Title: DDX3X (RNA helicase) in Sus scrofa

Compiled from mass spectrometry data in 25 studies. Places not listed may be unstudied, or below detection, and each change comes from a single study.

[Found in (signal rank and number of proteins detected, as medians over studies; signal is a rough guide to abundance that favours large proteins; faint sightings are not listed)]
  pancreatic ductal organoids	rank 300 of 8300 (1 study)
  endometrium	rank 250 of 5100 (1 study)
  IPEC-J2 cells	rank 170 of 2000 (1 study)
  IPEC-J2 cells (Sus scrofa with Salmonella enterica)	rank 180 of 2100 (1 study)
  granulosa cells	rank 250 of 3700 (2 studies, 180 to 320)
  anterior pituitary cells	rank 380 of 6400 (1 study)
  breast	rank 290 of 2200 (1 study)
  airway leukocytes	rank 320 of 2400 (1 study)
  artery	rank 370 of 2100 (1 study)
  lung lower lobe	rank 470 of 3200 (1 study)
  lung upper lobe	rank 460 of 2900 (1 study)
  lung	rank 700 of 4200 (2 studies, 420 to 970)
  left ventricle	rank 760 of 5000 (1 study)
  pituitary gland	rank 870 of 6400 (1 study)
  right atrium	rank 790 of 5200 (1 study)
  right ventricle	rank 790 of 5000 (1 study)
  left atrium	rank 830 of 5200 (1 study)
  longissimus dorsi muscle	rank 870 of 5100 (1 study)
  kidney	rank 730 of 3300 (1 study)
  oocytes	rank 640 of 1700 (1 study)
  liver	rank 1100 of 3700 (2 studies, 940 to 1300)
  heart left ventricle	rank 1200 of 3500 (1 study)
  lung	rank 1400 of 4600 (1 study)
  pancreas	rank 1600 of 6500 (2 studies, 390 to 2800)
  cerebral cortex	rank 1400 of 4600 (1 study)
  peripheral blood mononuclear cells	rank 1500 of 2800 (1 study)

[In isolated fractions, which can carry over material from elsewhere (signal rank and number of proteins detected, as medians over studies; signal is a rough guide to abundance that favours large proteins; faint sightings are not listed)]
  breast, decellularized extracellular matrix	rank 230 of 1300 (1 study)
  artery, decellularized extracellular matrix	rank 320 of 2400 (1 study)
  stomach, decellularized extracellular matrix	rank 190 of 660 (1 study)
  small intestine, decellularized extracellular matrix	rank 220 of 730 (1 study)

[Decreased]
  240 days vs 60 days of age — backfat of Ningxiang barrow pigs — 1.7-fold (n=3)
  360 days vs 60 days of age — backfat of Ningxiang barrow pigs — 1.7-fold (n=3)